**GTF2H5 – General transcription factor IIH subunit 5, Homo sapiens [Q6ZYL4]**

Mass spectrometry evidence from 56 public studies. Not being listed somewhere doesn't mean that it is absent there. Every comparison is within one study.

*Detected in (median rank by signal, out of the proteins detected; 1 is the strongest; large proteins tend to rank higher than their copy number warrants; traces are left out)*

• mobilized peripheral blood CD34+ cells — no. 2800 of 8300 (1 study)
• leukemic stem/progenitor cells — no. 3000 of 7800 (1 study)
• soleus muscle — no. 2600 of 5800 (1 study)
• PANC-1 cells — no. 3200 of 7800 (1 study)
• BeWo b30 cells — no. 2600 of 4000 (1 study)
• melanoma cells — no. 3700 of 7400 (1 study)
• cultured breast cell line — no. 3700 of 6900 (1 study)
• K562 cells — no. 4100 of 7100 (5 studies, 1200 to 5100)
• HCT116 cells — no. 4600 of 8500 (2 studies, 4100 to 5000)
• iPSC-derived macrophages — no. 4800 of 9100 (1 study)
• HEK293 cells — no. 4800 of 9000 (4 studies, 3000 to 6200)
• Huh7 cells — no. 4800 of 8600 (2 studies, 3800 to 5800)
• EBC-1 cells — no. 4300 of 7100 (1 study)
• iPSC-derived cardiomyocytes — no. 5600 of 11000 (1 study)
• MIA PaCa-2 cells — no. 4900 of 8600 (1 study)
• iPSC-derived dopaminergic neurons — no. 5000 of 8800 (1 study)
• MCF7 cells — no. 5000 of 8400 (2 studies, 4900 to 5000)
• A2780 cells — no. 4700 of 7300 (1 study)
• PC-3 cells — no. 5300 of 9000 (1 study)
• A549 cells — no. 5200 of 8600 (2 studies, 4800 to 5700)
• MEG-01 cells — no. 4800 of 7400 (1 study)
• lymphoma cell lines — no. 5400 of 9100 (1 study)
• mammary xenograft tumor (Homo sapiens with Mus musculus) — no. 5100 of 8100 (1 study)
• OPM-2 cells — no. 5100 of 8100 (1 study)
• SW480 cells — no. 5300 of 8500 (1 study)
• HepG2 cells — no. 5400 of 8400 (2 studies, 4800 to 6100)
• endothelial colony forming cells — no. 5400 of 8300 (1 study)
• Jurkat cells — no. 5600 of 8400 (3 studies, 4400 to 5900)
• induced pluripotent stem cells — no. 5400 of 7900 (1 study)
• HMC3 cells — no. 5500 of 8100 (2 studies, 5500 to 5600)
• HEK293T cells — no. 5500 of 8100 (3 studies, 1600 to 5600)
• LP-1 cells — no. 5600 of 8100 (1 study)
• LNCaP cells — no. 6100 of 8800 (1 study)
• SNU-C5 cells (Homo sapiens with Escherichia coli) — no. 6200 of 9100 (1 study)
• MDA-MB-468 cells — no. 6900 of 11000 (1 study)
• head and neck squamous cell carcinoma tumor — no. 6400 of 9200 (1 study)

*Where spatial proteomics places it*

• nucleosol — HCC827 cells, MCF7 cells, NCI-H322 cells
• nucleus — U2OS cells, NCI-H727 cells, HEK293 cells

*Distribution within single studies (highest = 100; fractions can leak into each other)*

• bone cancer cell lines 100, upper aerodigestive tract cancer cell lines 91, urinary tract cancer cells 86, autonomic ganglia cancer cell lines 85, down to stomach cancer cell lines 35

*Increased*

• EBV infection (2 days) vs uninfected, in primary B cells isolated from human peripheral blood and cultured: 1.5x (n=3)
• EBV infection (4 days) vs uninfected, in primary B cells isolated from human peripheral blood and cultured: 1.9x (n=3)
• EBV infection (7 days) vs uninfected, in primary B cells isolated from human peripheral blood and cultured: 1.8x (n=3)
• iPSC 201B7 vs parental dermal fibroblasts, in human induced pluripotent stem cells 201B7 vs human dermal fibroblasts HDF1388 in culture: 1.7x (n=3)

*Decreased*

• palbociclib (7 days) vs DMSO, in serum-containing medium, in human MDA-MB-231 breast cancer cells: 1.4x (n=2)
• day 3 vs day 0 of neuronal induction, 2D culture, in human ReNcell neural stem cells differentiated into neurons: 1.4x (n=2)
• day 8 vs day 0 of neuronal induction, 2D culture, in human ReNcell neural stem cells differentiated into neurons: 1.7x (n=2)
• day 18 vs day 0 of neuronal induction, 2D culture, in human ReNcell neural stem cells differentiated into neurons: 1.6x (n=2)
• day 8 vs day 0 of neuronal induction, 3D culture, in human ReNcell neural stem cells differentiated into neurons: 1.8x (n=2)
• day 18 vs day 0 of neuronal induction, 3D culture, in human ReNcell neural stem cells differentiated into neurons: 2x (n=2)

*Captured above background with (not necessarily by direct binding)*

• XPC-GFP pull-down vs GFP-NLS pull-down, both UV-C irradiated, in anti-GFP pull-downs from human U2OS (FRT) XPC-knockout cells expressing GFP-tagged proteins: quantified only in XPC, UV (n=4)

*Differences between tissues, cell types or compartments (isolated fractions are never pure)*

• nucleus vs cytosol, resting cells, in Homo sapiens CD4+ T cells: 5.4x higher (n=3)